## Proteins in S-layer units shed into the culture medium by Methylomicrobium album BG8

Methylomicrobium album BG8 is a gammaproteobacterial methanotroph that grows on methane, and also on methanol, as a carbon and energy source. Its outer membrane is covered by an S-layer, a lattice of cup-shaped protein units, which this strain also releases in large amounts into its medium. Cultures grown on methane in nitrate mineral salts medium were filtered to remove cells, and the shed material was concentrated and purified by density gradient centrifugation before analysis. S-layer proteins in related bacteria are exported by a type I secretion system, in which a TolC outer-membrane channel moves calcium-binding RTX-domain proteins out of the cell.

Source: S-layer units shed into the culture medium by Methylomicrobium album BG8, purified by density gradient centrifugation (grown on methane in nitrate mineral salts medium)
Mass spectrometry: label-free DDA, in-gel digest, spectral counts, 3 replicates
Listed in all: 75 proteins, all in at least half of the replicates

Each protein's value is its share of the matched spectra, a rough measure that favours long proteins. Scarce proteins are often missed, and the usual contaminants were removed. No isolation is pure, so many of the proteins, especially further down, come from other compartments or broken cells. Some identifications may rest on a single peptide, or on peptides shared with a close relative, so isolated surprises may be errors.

1. Metal_1728 (Flagellin); 420000 ppm
2. Metal_1116 (Prepilin-type N-terminal cleavage/methylation domain-containing protein); 83000 ppm
3. Metal_0479 (Uncharacterized protein); 34000 ppm
4. Metal_1783 (Flagellar hook protein FlgE); 22000 ppm
5. lptD (LPS-assembly protein LptD); 21000 ppm
6. Metal_2279 (Porin); 20000 ppm
7. Metal_3821 (Type 1 secretion C-terminal target domain protein); 19000 ppm, found in 2 of 3
8. Metal_3919 (Outer membrane cobalamin receptor protein); 11000 ppm
9. Metal_0659 (Uncharacterized protein); 8500 ppm
10. Metal_0147 (Ca2+-binding protein, RTX toxin); 8300 ppm
11. Metal_0880 (Uncharacterized protein); 8200 ppm
12. Metal_2337 (TonB-dependent siderophore receptor); 8200 ppm
13. Metal_1730 (Flagellar hook-associated protein 2); 7800 ppm
14. cpoB (Cell division coordinator CpoB); 7200 ppm
15. tolB (Tol-Pal system protein TolB); 6800 ppm
16. Metal_1447 (Outer membrane protein beta-barrel domain-containing protein); 6700 ppm
17. Metal_0482 (Lipoprotein); 6600 ppm
18. tal (Transaldolase); 6300 ppm
19. Metal_3055 (L,D-TPase catalytic domain-containing protein); 4800 ppm
20. Metal_2446 (Uncharacterized protein); 4800 ppm, found in 2 of 3
21. Metal_3106 (Hemolysin-coregulated protein (Uncharacterized)); 4800 ppm
22. Metal_1666 (Translocation and assembly module TamB C-terminal domain-containing protein); 4400 ppm
23. Metal_1386 (Putative secreted protein); 4300 ppm
24. ntrC (DNA-binding transcriptional regulator NtrC); 4300 ppm
25. Metal_2345 (DUF1778 domain-containing protein); 4300 ppm
26. ahcY (Adenosylhomocysteinase); 4200 ppm
27. Metal_1031 (PAS domain S-box/diguanylate cyclase (GGDEF) domain-containing protein); 4100 ppm, found in 2 of 3
28. Metal_2469 (PQQ-dependent dehydrogenase, methanol/ethanol family); 4100 ppm
29. Metal_1419 (Outer membrane protein/peptidoglycan-associated (Lipo)protein); 4000 ppm
30. flgK (Flagellar hook-associated protein 1); 3900 ppm
31. Metal_1998 (Outer membrane protein/peptidoglycan-associated (Lipo)protein); 3800 ppm
32. Metal_0879 (Type I secretion outer membrane protein, TolC family); 3700 ppm
33. Metal_1790 (Flagellar hook-associated protein 3); 3600 ppm
34. pepA (Probable cytosol aminopeptidase); 3400 ppm
35. Metal_1750 (Response regulator with CheY-like receiver, AAA-type ATPase, and DNA-binding domains); 3400 ppm, found in 2 of 3
36. Metal_3338 (Tetratricopeptide repeat protein); 3400 ppm
37. Metal_0094 (Cation diffusion facilitator family transporter); 3200 ppm, found in 2 of 3
38. Metal_3822 (VCBS repeat-containing protein); 3000 ppm, found in 2 of 3
39. Metal_3762 (Death-on-curing family protein); 2700 ppm, found in 2 of 3
40. Metal_3679 (Gly-zipper_OmpA domain-containing protein); 2600 ppm, found in 2 of 3
41. Metal_0251 (Signal peptide peptidase SppA, 36K type); 2500 ppm, found in 2 of 3
42. Metal_3800 (Periplasmic serine endoprotease DegP-like); 2500 ppm
43. Metal_1986 (Citrate lyase beta subunit); 2500 ppm, found in 2 of 3
44. Metal_2023 (Putative metal-dependent hydrolase); 2400 ppm, found in 2 of 3
45. Metal_1467 (Dihydrolipoyllysine-residue succinyltransferase component of 2-oxoglutarate dehydrogenase complex); 2200 ppm, found in 2 of 3
46. Metal_3255 (Murein lipoprotein); 2200 ppm
47. Metal_1466 (Oxoglutarate dehydrogenase (succinyl-transferring)); 2100 ppm
48. Metal_3828 (General secretion pathway protein D); 2100 ppm, found in 2 of 3
49. Metal_3580 (EAL domain-containing protein); 2100 ppm
50. Metal_2481 (Uncharacterized protein); 2000 ppm, found in 2 of 3
51. Metal_1778 (Histidine kinase); 1900 ppm, found in 2 of 3
52. Metal_0813 (Esterase); 1800 ppm, found in 2 of 3
53. Metal_2280 (Glutamine synthetase); 1800 ppm, found in 2 of 3
54. Metal_3125 (Type I restriction enzyme R Protein); 1700 ppm, found in 2 of 3
55. polA (DNA polymerase I); 1700 ppm, found in 2 of 3
56. Metal_3092 (Aspzincin_M35 domain-containing protein); 1700 ppm, found in 2 of 3
57. Metal_3119 (Site-specific DNA-methyltransferase (adenine-specific)); 1700 ppm, found in 2 of 3
58. Metal_0714 (Sigma54-dependent transcription regulator containing an AAA-type ATPase domain and a DNA-binding domain); 1500 ppm, found in 2 of 3
59. Metal_1368 (DUF4114 domain-containing protein); 1500 ppm, found in 2 of 3
60. Metal_2685 (C-terminal processing peptidase); 1500 ppm, found in 2 of 3
61. Metal_3033 (Short-chain alcohol dehydrogenase like protein); 1400 ppm
62. Metal_3984 (Band 7 domain-containing protein); 1400 ppm
63. Metal_1958 (Outer membrane protein/peptidoglycan-associated (Lipo)protein); 1400 ppm
64. Metal_0839 (Tetratricopeptide repeat protein); 1300 ppm, found in 2 of 3
65. Metal_2274 (Uncharacterized protein involved in outer membrane biogenesis); 1300 ppm, found in 2 of 3
66. Metal_3088 (Rhs element Vgr protein); 1300 ppm, found in 2 of 3
67. Metal_0555 (Putative TIM-barrel fold metal-dependent hydrolase); 1300 ppm, found in 2 of 3
68. Metal_3807 (Dynamin family protein); 1300 ppm, found in 2 of 3
69. atpA (ATP synthase subunit alpha); 1300 ppm, found in 2 of 3
70. flgI (Flagellar P-ring protein); 1200 ppm, found in 2 of 3
71. Metal_2683 (Sulfite reductase, beta subunit (Hemoprotein)); 1200 ppm, found in 2 of 3
72. dnaK (Chaperone protein DnaK); 1100 ppm, found in 2 of 3
73. Metal_1937 (Type IV pilus biogenesis/stability protein PilW); 1100 ppm, found in 2 of 3
74. bamA (Outer membrane protein assembly factor BamA); 1100 ppm, found in 2 of 3
75. Metal_2261 (Putative stress response protein, TerZ-and CABP1); 1100 ppm, found in 2 of 3

Values are each protein's share of spectra, not absolute amounts. Flagellin is by far the most frequently detected protein (42%), and several flagellar hook proteins also appear, which shows that flagella co-purify with the shed S-layer units, so the fraction is far from pure S-layer material. Outer-membrane and secretion proteins follow, including LptD, a porin, TonB-dependent siderophore and cobalamin receptors, a TolC-family channel, an RTX calcium-binding protein and a protein with a type I secretion C-terminal target domain. A few cytoplasmic enzymes such as transaldolase and adenosylhomocysteinase probably come from lysed cells.